nexn (Nexilin), Danio rerio

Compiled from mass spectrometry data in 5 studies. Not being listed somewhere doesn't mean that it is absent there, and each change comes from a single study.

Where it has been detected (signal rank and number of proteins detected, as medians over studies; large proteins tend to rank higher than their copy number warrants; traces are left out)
• ventricle; #390 of 5000 (1 study)
• atrium; #560 of 5300 (1 study)
• larval trunk; #970 of 5700 (1 study)
• heart; #800 of 1200 (1 study)
• PAC2 cells; #3500 of 6400 (1 study)
• larva; #4100 of 6000 (1 study)

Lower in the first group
• day 28 (late stationary phase) vs day 4 (early exponential phase), in zebrafish PAC2 embryonic cell line cultured cells: 1.8-fold (n=3)
• day 18 (early stationary phase) vs day 7 (mid-exponential phase), in zebrafish PAC2 embryonic cell line cultured cells: 1.7-fold (n=3)